== Mus musculus Hs1bp3 (HCLS1-binding protein 3) [Q3TC93] ==

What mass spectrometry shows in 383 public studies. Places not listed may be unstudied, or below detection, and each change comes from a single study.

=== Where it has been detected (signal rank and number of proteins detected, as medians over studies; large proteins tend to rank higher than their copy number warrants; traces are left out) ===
- liver endothelial cells: rank 800 of 4100 (1 study)
- liver sinusoidal endothelial cells: rank 1300 of 6500 (1 study)
- E0771 cells: rank 1200 of 6000 (1 study)
- BV-2 cells: rank 1300 of 6000 (5 studies, 1100 to 3800)
- cultured microglia: rank 1500 of 7000 (1 study)
- skin fibroblasts: rank 1300 of 5400 (1 study)
- mast cells: rank 1500 of 6600 (1 study)
- reprogrammed hepatocytes: rank 1200 of 3800 (1 study)
- pluripotent stem cells: rank 1600 of 7000 (1 study)
- LM3 cells: rank 1500 of 5800 (1 study)
- alveolar macrophages: rank 1300 of 4000 (1 study)
- splenic red pulp macrophages: rank 1700 of 6400 (1 study)
- peritoneal macrophages: rank 1700 of 6800 (1 study)
- 3T3-L1 adipocytes: rank 1200 of 3000 (1 study)
- C2C12 cells: rank 1700 of 6100 (2 studies, 1600 to 1800)
- bone marrow-derived macrophages (Mus musculus with Mycobacterium avium): rank 1000 of 2100 (1 study)
- macrophages: rank 1600 of 5500 (2 studies, 1600 to 1700)
- microglia: rank 1800 of 6300 (7 studies, 1100 to 3600)
- astrocytes: rank 1900 of 6800 (2 studies, 1400 to 2500)
- podocytes: rank 2100 of 7400 (1 study)
- B16-F10 cells: rank 2100 of 7400 (1 study)
- bone marrow-derived macrophages: rank 1700 of 5100 (11 studies, middle half 1600 to 2000)
- C2C12 myoblasts: rank 1000 of 1700 (1 study)
- small cell lung cancer cells: rank 1900 of 5700 (1 study)
- lung adenocarcinoma cells: rank 1800 of 5500 (1 study)
- kidney tubules: rank 2100 of 6100 (2 studies, 1800 to 2400)
- dorsal root ganglion macrophages: rank 1200 of 1900 (1 study)
- visceral adipose tissue: rank 2100 of 6300 (2 studies, 1400 to 2900)
- pericytes: rank 1900 of 5000 (1 study)
- glomerulus: rank 2200 of 6200 (4 studies, 1600 to 4200)
- retinal progenitor cells: rank 1900 of 4700 (1 study)
- pancreatic cancer cells: rank 2300 of 7100 (1 study)
- gonadal adipose tissue: rank 2300 of 6400 (1 study)
- subcutaneous white adipose tissue: rank 2200 of 6100 (3 studies, 1800 to 2500)
- gonadal white adipocytes: rank 2500 of 7600 (1 study)
- lung fibroblasts: rank 2400 of 7100 (1 study)
- spinal cord stem cell cultures: rank 2000 of 4900 (1 study)
- mIMCD3 cells: rank 2100 of 5400 (1 study)
- glomeruli: rank 2900 of 9700 (1 study)
- pancreatic islets: rank 2500 of 7200 (4 studies, 2000 to 3600)
- blastocyst: rank 2000 of 4400 (3 studies, 1500 to 3200)
- spleen: rank 2500 of 7000 (10 studies, middle half 2100 to 3100)
- epididymal white adipose tissue: rank 2200 of 5500 (4 studies, 950 to 2500)
- Hoxb8-derived macrophages: rank 2200 of 5100 (2 studies, 1600 to 2800)
- CLU177 cells: rank 2000 of 4100 (1 study)
- peripheral nerve: rank 1700 of 2900 (1 study)
- Pfa1 cells: rank 2000 of 4100 (1 study)
- subcutaneous adipose tissue: rank 2400 of 6200 (2 studies, 1600 to 3300)
- Hoxb8-derived neutrophils: rank 1900 of 3900 (1 study)
- KPK cells: rank 1900 of 3700 (1 study)
- NCU10K cells: rank 1900 of 3600 (1 study)
- calvarial osteoblasts: rank 2200 of 4800 (1 study)
- mini-oocytes: rank 2500 of 6000 (1 study)
- γδT17 cells: rank 2600 of 6100 (1 study)
- NIH-3T3 cells: rank 2300 of 4900 (7 studies, 1800 to 3600)
- immortalized bone marrow-derived macrophages: rank 2200 of 4400 (5 studies, 1500 to 3000)
- aorta: rank 2200 of 4400 (3 studies, 2100 to 2200)
- intestine: rank 3000 of 7800 (2 studies, 2300 to 3600)
- cancer-associated fibroblasts: rank 2500 of 5500 (1 study)
- right atrium: rank 2500 of 5500 (2 studies, 2300 to 2700)
- immortalized macrophages: rank 2400 of 4900 (1 study)
- lung: rank 2700 of 6300 (13 studies, middle half 2400 to 3000)
- embryo: rank 2600 of 5700 (1 study)
- embryonic stem cells: rank 2500 of 5300 (20 studies, middle half 2000 to 2700)
- large intestine: rank 2900 of 7300 (1 study)
- LLC cells: rank 2600 of 5500 (1 study)
- iKras PDAC cells: rank 2500 of 5100 (1 study)
- MIN6 cells: rank 2700 of 5600 (2 studies, 1600 to 3700)
- sciatic nerve: rank 2600 of 5500 (6 studies, 1700 to 3800)
- muscle stem cells: rank 2700 of 5900 (2 studies, 2400 to 3000)
- bone marrow-derived dendritic cells: rank 2000 of 3200 (1 study)
- liver: rank 2700 of 5600 (53 studies, middle half 2400 to 3000)
- embryo head: rank 3100 of 7400 (1 study)
- liver-recruited macrophages: rank 2400 of 4600 (1 study)
- spermatogonia: rank 2800 of 5900 (2 studies, 2200 to 3300)
- AML12 cells: rank 2300 of 4100 (3 studies, 1800 to 2400)
- ML-1 cells: rank 3000 of 7000 (1 study)
- left atrium: rank 2600 of 5300 (2 studies, 2200 to 3100)
- bEnd.3 cells: rank 2700 of 5300 (2 studies, 2100 to 3300)
- Y1 cells: rank 2100 of 3400 (1 study)
- KP-1 cells: rank 2200 of 3600 (1 study)
- glomerular endothelial cells: rank 2300 of 4000 (1 study)
- C2C12 myotubes: rank 2300 of 3800 (3 studies, 2100 to 3000)
- kidney: rank 2900 of 6000 (15 studies, middle half 2400 to 3200)
- cortical GFP-negative cells: rank 2100 of 3200 (1 study)
- BMA3.1A7 cells: rank 2800 of 5500 (1 study)
- left ventricle: rank 2600 of 4900 (4 studies, 2300 to 3000)
- spinal cord macrophages: rank 3500 of 8400 (1 study)
- diaphragm: rank 3000 of 6100 (1 study)
- Hepa 1-6 cells: rank 3000 of 6100 (2 studies, 2500 to 3500)
- Hoxb8 progenitor cells: rank 2600 of 4800 (1 study)
- stomach: rank 3400 of 7700 (3 studies, 3200 to 3700)
- muscle: rank 2300 of 3500 (1 study)
- B16 cells: rank 2900 of 5600 (1 study)
- right ventricle: rank 2700 of 4900 (3 studies, 2400 to 2700)
- gastruloids: rank 2800 of 5000 (1 study)
- GT1-7 cells: rank 2400 of 3700 (1 study)
- neocortex: rank 2800 of 5100 (1 study)
- heart left ventricle: rank 2800 of 5000 (3 studies, 1800 to 3500)
- lung neutrophils: rank 2400 of 3800 (1 study)
- kidney glomerulus: rank 3700 of 8800 (1 study)
- colon: rank 3400 of 7500 (5 studies, 1700 to 4600)
- distal colon: rank 3100 of 6000 (1 study)
- pancreas: rank 3500 of 7400 (2 studies, 3300 to 3600)
- pancreatic cancer organoids: rank 2900 of 5100 (1 study)
- anterior presomitic mesoderm: rank 3500 of 7500 (1 study)
- lung tumor: rank 2900 of 5000 (2 studies, 2800 to 3000)
- heart: rank 2800 of 4900 (11 studies, middle half 2400 to 3100)
- cardiac outflow tract: rank 3200 of 6200 (1 study)
- hepatocytes: rank 3600 of 7700 (2 studies)
- hematopoietic progenitor cells: rank 3300 of 6600 (1 study)
- bone marrow: rank 3600 of 7600 (2 studies, 2500 to 4600)
- ovary: rank 3400 of 6900 (2 studies, 2900 to 3900)
- colon epithelial cells: rank 3400 of 6800 (3 studies, 2200 to 4100)
- sublingual gland: rank 2600 of 3900 (1 study)
- Ba/F3 cells: rank 3000 of 5300 (2 studies, 2700 to 3400)
- head: rank 3100 of 5800 (1 study)
- embryonic fibroblasts: rank 3300 of 6500 (18 studies, middle half 2200 to 3600)
- posterior presomitic mesoderm: rank 3600 of 7400 (1 study)
- colon (Mus musculus with Citrobacter rodentium): rank 2900 of 4700 (1 study)
- submandibular gland: rank 2500 of 3600 (1 study)
- CD4+ T cells: rank 3700 of 7500 (2 studies, 3300 to 4000)
- neural stem cells: rank 3300 of 6200 (2 studies, 2100 to 4600)
- proximal colon: rank 3300 of 5900 (1 study)
- N9 microglia: rank 3400 of 6300 (1 study)
- activated B cells: rank 3700 of 7800 (2 studies, 2600 to 4900)
- hepatoma cells: rank 3900 of 8600 (1 study)
- paw skin: rank 3500 of 6900 (2 studies, 3100 to 3900)
- RAW264.7 cells: rank 3200 of 5500 (2 studies, 2900 to 3400)
- cortical astrocytes: rank 3500 of 6500 (1 study)
- cerebellum: rank 3400 of 6300 (4 studies, 2400 to 4200)
- cortex: rank 3500 of 6700 (1 study)
- tenocytes: rank 3400 of 6200 (1 study)
- striatum: rank 3500 of 6500 (3 studies, 3200 to 5800)
- soleus muscle: rank 3000 of 4900 (2 studies, 2600 to 3400)
- embryonic cerebral cortex: rank 3400 of 6200 (2 studies, 3100 to 3700)
- brain endothelial cells: rank 3200 of 5500 (3 studies, 2100 to 4400)
- primary myoblasts: rank 3400 of 6000 (1 study)
- fibroblasts: rank 3900 of 7900 (1 study)
- cortical neurons: rank 3500 of 6200 (4 studies, 2300 to 3800)
- forearm bone: rank 3500 of 6400 (1 study)
- preosteoclasts: rank 3300 of 5600 (1 study)
- B cells: rank 3500 of 6000 (1 study)
- adipose tissue: rank 3600 of 6500 (1 study)
- cerebral cortex: rank 3800 of 7000 (5 studies, 3400 to 4100)
- CGR8 cells: rank 3500 of 6000 (1 study)
- small intestine: rank 3200 of 5200 (1 study)
- AML cells: rank 3400 of 5600 (1 study)
- neuroblastoma tumor: rank 4100 of 8200 (2 studies, 4000 to 4200)
- nucleus accumbens: rank 3400 of 5400 (1 study)
- Neuro-2a cells: rank 3900 of 7200 (2 studies, 3700 to 4100)
- hippocampus: rank 3800 of 6700 (10 studies, middle half 3500 to 4000)
- somites: rank 4000 of 7500 (1 study)
- Th2 cells: rank 3900 of 7100 (1 study)
- ileum: rank 3600 of 6100 (1 study)
- brown adipose tissue: rank 3600 of 6000 (5 studies, 2600 to 3800)
- brain: rank 3900 of 6800 (18 studies, middle half 3500 to 4600)
- marginal zone B cells: rank 3300 of 4900 (1 study)
- splenic marginal zone B cells: rank 3300 of 4900 (1 study)
- bone marrow inflammatory monocytes: rank 3900 of 6700 (1 study)
- blood progenitor cells: rank 4300 of 8300 (1 study)
- primary neurons: rank 4600 of 9200 (1 study)
- dorsal root ganglion: rank 4600 of 8800 (2 studies)
- thalamus: rank 4600 of 8800 (1 study)
- hypothalamus: rank 3800 of 6200 (4 studies, 1800 to 4200)
- femur: rank 3900 of 6200 (1 study)
- retina: rank 4200 of 7300 (1 study)
- thymus: rank 4400 of 7900 (2 studies, 4200 to 4500)
- J774A.1 cells: rank 3800 of 5900 (1 study)
- mammary xenograft tumor (Homo sapiens with Mus musculus): rank 4600 of 8100 (1 study)
- testis: rank 4700 of 8400 (3 studies, 4300 to 5700)
- forebrain: rank 4500 of 7600 (1 study)
- thoracic aorta: rank 4600 of 7900 (1 study)
- NSC-34 cells: rank 4200 of 6300 (1 study)
- intestinal epithelial cells: rank 4500 of 7300 (1 study)
- IMG microglial cells: rank 4600 of 7700 (2 studies, 4600 to 4700)
- CD8+ T cells: rank 4400 of 7100 (5 studies, 2000 to 5200)
- prefrontal cortex: rank 4200 of 6400 (1 study)
- Th17 cells: rank 4100 of 6000 (1 study)
- MH22a cells: rank 4300 of 6300 (1 study)
- spermatocytes: rank 4800 of 7000 (1 study)

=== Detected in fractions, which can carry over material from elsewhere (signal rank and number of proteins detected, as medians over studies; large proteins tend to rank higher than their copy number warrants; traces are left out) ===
- C2C12 cells, cytoplasm: rank 1500 of 6900 (1 study)
- bone marrow, membranes: rank 2400 of 8500 (1 study)

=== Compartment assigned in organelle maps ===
- cytosol: E14TG2a cells

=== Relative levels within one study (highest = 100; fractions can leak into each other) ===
- left atrium 100, right atrium 82, left ventricle 58, right ventricle 49
- subcutaneous white adipose tissue 100, spleen 99, gonadal adipose tissue 95, liver 91, down to small intestine 47
- sciatic nerve 100, paw skin 64, dorsal root ganglion 54, dorsal spinal cord 49
- fractions of neural stem cells: cytosol 100, whole 77, nucleus 34
- olfactory bulb 100, septum 81, hippocampus 68, tectum 66, down to frontal cortex 48

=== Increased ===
- secreted proteins in concentrated culture supernatant of mouse 9091 pancreatic cancer cells; trametinib plus nintedanib (3 days) vs untreated: 2.3x (n=3)
- secreted proteins in concentrated culture supernatant of mouse 9091 pancreatic cancer cells; trametinib plus nintedanib (7 days) vs untreated: 2x (n=3)
- mouse Ba/F3 cells expressing FLT3-ITD with the insertion in the juxtamembrane domain; quizartinib (24 h) vs untreated: 1.6x (n=4)
- mouse Ba/F3 cells expressing FLT3-ITD with the insertion in the tyrosine kinase domain; quizartinib (24 h) vs untreated: 1.6x (n=4)
- subcellular fractions of mouse Ba/F3 cells expressing FLT3-ITD in the juxtamembrane domain; midostaurin (100 nM, 24 h) vs untreated: 2.5x (n=3)
- blastocysts from C57BL/6J female x PWK/PhJ male mice, cultured in vitro from 8-cell embryos vs full-grown oocytes of C57BL/6J female mice; blastocyst vs full-grown oocyte: quantified only in Blastocyst (n=2)
- corpus callosum of mice; lysolecithin lesion at 14 dpi vs no injection: 1.6x (n=5)
- immortalized mouse embryonic fibroblasts; Clpp knockout vs control, both with non-targeting siRNA: 1.7x (n=3)
- immortalized mouse embryonic fibroblasts; Clpp knockout plus Lonp1 knockdown vs control: 1.6x (n=3)
- epididymal visceral white adipose tissue of mice; 8 weeks high-fat diet vs 8 weeks regular chow: 2.9x (n=5)
- epididymal visceral white adipose tissue of mice; 4 weeks high-fat diet then 4 weeks chow vs 8 weeks regular chow: 3.3x (n=5)
- mouse EPP2 pancreatic cancer cells with doxycycline-induced Cas9; 50 nM rapamycin (40 h) vs DMSO in Ctu1 knockout cells: 1.8x (n=5)
- mouse EPP2 pancreatic cancer cells with doxycycline-induced Cas9; 50 nM rapamycin (40 h) vs DMSO in Elp3 knockout cells: 1.7x (n=5)
- hippocampus of mice; Nrf2 knockout vs wild type: 1.8x (n=6)
- neutrophils differentiated from mouse Hoxb8 cells for 4 days vs mouse Hoxb8 cell-derived progenitors, before differentiation; day 4 neutrophils vs day 0 progenitors, control cells: 1.8x (n=3)
- kidney of adult mice; unilateral ureteral obstruction vs sham operation: 2.1x (n=5)
- mouse kidney medullary (KM) cells; ethanol vs untreated, in wild-type cells: quantified only in WT EtOH (n=3)
- Slc33a1 knockout KPK mouse lung cancer cells; Slc33a1 knockout with empty vector vs Slc33a1 cDNA add-back: 1.3x (n=3)
- livers of adult female mice after 24 h fasting; hepatocyte Tsc1 knockout vs wild type: 1.4x (n=4)
- cytoplasmic fraction of livers from 3-month-old C57BL/6 mice; hepatocyte-specific Atg7 knockout vs control: 1.6x
- oocyte-like cells (mini-oocytes) induced in culture from mouse embryonic stem cells vs fully grown oocytes collected from ovaries of mice; 4F mini-oocytes (day 21) vs in vivo fully grown oocytes: 4x (n=3)
- oocyte-like cells (mini-oocytes) induced in culture from mouse embryonic stem cells vs fully grown oocytes collected from ovaries of mice; 8F mini-oocytes (day 21) vs in vivo fully grown oocytes: 3.2x (n=3)
- tibialis anterior skeletal muscle of adult mice; p300/CBP double knockout (day 5) vs wild type: 1.4x (n=3)
- spleen of C57BL/6J mice; 4 weeks vs 1 week of age: 1.6x (n=10)
- testis of 21-month-old male C57BL/6J mice; young plasma sEV injection vs PBS injection: 1.9x (n=4)

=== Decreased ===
- primary B cells from mouse lymph nodes, activated in culture; LPS + IL-4 stimulation vs naive: 1.8x (n=3)
- CD19+ B cells sorted from lymph nodes of adult C57BL/6 mice; LPS and IL-4 (24 h) vs naive: 2.4x (n=3)
- B cells purified from lymph nodes of adult C57BL/6 mice; anti-CD40 + IL-4 (40 h) vs naive: 1.7x (n=3)
- B cells purified from lymph nodes of adult C57BL/6 mice; anti-IgM (40 h) vs naive: 3.1x (n=3)
- B cells purified from lymph nodes of adult C57BL/6 mice; anti-IgM + anti-CD40 (40 h) vs naive: 3.9x (n=3)
- B cells purified from lymph nodes of adult C57BL/6 mice; anti-IgM + anti-CD40 + IL-4 (40 h) vs naive: 2.1x (n=3)
- FACS-sorted blood progenitor cells from mice; GATA-2 -77 enhancer mutant vs wild type: 1.6x (n=3)
- CD8+ T cells from wild-type mice; CD3/CD28 stimulation for 48 h vs not stimulated, Foxk1 knockout: 1.8x (n=4)
- decellularized extracellular matrix of colon from mice; DSS colitis day 80 vs healthy: 1.9x (n=5)
- EpCAM+ colonic epithelial cells sorted from distal colon of C57BL/6 mice; wild-type C. rodentium-attached cells (6 dpi) vs uninfected: 3x (n=3)
- EpCAM+ colonic epithelial cells sorted from distal colon of C57BL/6 mice; CRM12 C. rodentium-attached cells (6 dpi) vs uninfected: 2.6x (n=3)
- EpCAM+ colonic epithelial cells sorted from distal colon of C57BL/6 mice; C. rodentium-attached vs non-attached cells, wild-type infection at 6 dpi: 1.5x (n=3)
- EpCAM+ colonic epithelial cells sorted from distal colon of C57BL/6 mice; C. rodentium-attached vs non-attached cells, CRM12 infection at 6 dpi: 1.5x (n=3)
- mouse embryonic stem cells (E14TG2a) differentiated towards epiblast-like cells; 48 h of epiblast-like cell induction vs untreated: 1.9x (n=4)
- mouse embryonic stem cells (E14TG2a) differentiated towards epiblast-like cells; 72 h of epiblast-like cell induction vs untreated: 1.5x (n=4)
- mouse E14Tg2a embryonic stem cells; serum/LIF steady state vs 2iL ground state: 2.7x (n=3)
- mouse E14Tg2a embryonic stem cells; epiblast-like stem cells (72 h) vs 2iL ground state: 1.8x (n=3)
- mouse E14Tg2a embryonic stem cells; 2iL to serum/LIF for 1 day vs 2iL: 2.1x (n=3)
- mouse E14Tg2a embryonic stem cells; 2iL to serum/LIF for 3 days vs 2iL: 3.1x (n=3)
- mouse E14Tg2a embryonic stem cells; 2iL to serum/LIF for 7 days vs 2iL: 2.4x (n=3)
- epiblast-like cells differentiated for 48 h from mouse J1 embryonic stem cells vs naive mouse J1 embryonic stem cells cultured in 2i/LIF; epiblast-like cells (48 h differentiation) vs naive embryonic stem cells, both wild type: 1.8x (n=3)
- immortalized mouse macrophages (wild type); LPS (6 h) vs untreated: 1.6x (n=3)
- immortalized mouse macrophages with CRISPR MARCKS knockout; LPS (6 h) vs untreated, in MARCKS knockout cells: 1.8x (n=3)
- immortalized mouse macrophages with CRISPR MARCKS knockout; LPS (24 h) vs untreated, in MARCKS knockout cells: 1.7x (n=3)
- intestinal epithelial cells isolated from the colon of mice; wild-type Citrobacter rodentium infection vs uninfected: 1.3x (n=2)
- mouse MBEC4 brain microvascular endothelial cells; low arginine vs normal arginine medium, both with GCN2iB: 1.5x (n=3)
- mouse NIH-3T3 fibroblasts; valinomycin vs vehicle: 3.2x (n=3)
- oocytes isolated from mouse ovaries; postnatal day 5 vs day 2: 1.5x (n=6)
- sorted male germ cells from mouse testis; zygotene vs leptotene spermatocytes: 1.9x (n=3)
- subcutaneous white adipose tissue of adult male C57BL/6 mice; high-fat diet in low responders vs control diet: 1.8x (n=5)

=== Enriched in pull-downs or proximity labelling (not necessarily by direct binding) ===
- streptavidin pull-downs of biotinylated proteins from cortex of adult mice with astrocyte-specific AAV expression; astrocyte TurboID pull-down vs tdTomato control pull-down, both PBS-injected: 5.9x (n=3)
- streptavidin pull-downs of biotinylated proteins from cortex of adult mice with astrocyte-specific AAV expression; astrocyte TurboID pull-down vs tdTomato control pull-down, both LPS-injected: 5.6x (n=3)

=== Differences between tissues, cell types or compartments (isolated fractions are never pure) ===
- Mus musculus; cTECs vs mTECs: 1.3x higher (n=3)
- Mus musculus; kidney vs brain: 1.6x higher (n=2)
- Mus musculus nuclear extract; kidney vs liver, ZT4: 1.9x higher (n=3)
- Mus musculus nuclear extract; kidney vs liver, ZT7: 1.9x higher (n=3)
- heart tissue of mice; left atrium vs left ventricle: 1.6x higher (n=3)
- Mus musculus; liver vs brain: 1.5x higher (n=2)
- Mus musculus nuclear extract; lung vs liver, ZT7: 1.6x higher (n=3)
- mouse neural stem cells; nucleus vs whole cell input: 2.2x lower (n=4)
- mouse neural stem cells; nucleus vs cytosol: 3x lower (n=4)
- Mus musculus; podocytes vs endothelial cells: 2.2x lower (n=5)
- heart tissue of mice; right atrium vs right ventricle: 1.7x higher (n=3)

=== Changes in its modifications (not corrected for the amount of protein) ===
- S266 phosphorylation (Q3TC93): cultured hippocampal neurons from mouse embryos (DIV21); high KCl (56 mM, 5 min) vs low KCl (5.6 mM, 5 min): 1.5x higher (n=4)
- S266 phosphorylation (Q3TC93): hippocampus of adult male C57BL/6N mice; pilocarpine-induced status epilepticus vs mock treatment, both 4 h after, diazepam given to both: 1.4x lower (n=4)
- S3 phosphorylation (Q3TC93): mouse 3T3-L1 adipocytes differentiated in culture; insulin (100 nM, 10 min) vs no insulin, in dexamethasone-treated cells: 2.1x higher (n=4)
- S3 phosphorylation (Q3TC93): mouse 3T3-L1 adipocytes differentiated in culture; dexamethasone vs untreated, both unstimulated: 2x lower (n=4)
- S3 phosphorylation (Q3TC93): mouse Ba/F3 pro-B cells expressing JAK2; JAK2 V617F vs wild-type JAK2, both untreated: quantified only in WT untreated (n=4)
- S3 phosphorylation (Q3TC93): mouse Ba/F3 cells expressing FLT3-ITD with the insertion in the juxtamembrane domain; quizartinib (24 h) vs untreated: 2.7x higher (n=4)
- S3 phosphorylation (Q3TC93): left ventricle tissue of adult mice; enalapril and metoprolol vs saline, in sham-operated mice: 1.8x higher (n=6)
- S3 phosphorylation (Q3TC93): mouse NIH3T3 cell clones stably expressing human Erk1; day 3 vs day 1 after plating, Erk1 R84H: 2.2x lower (n=3)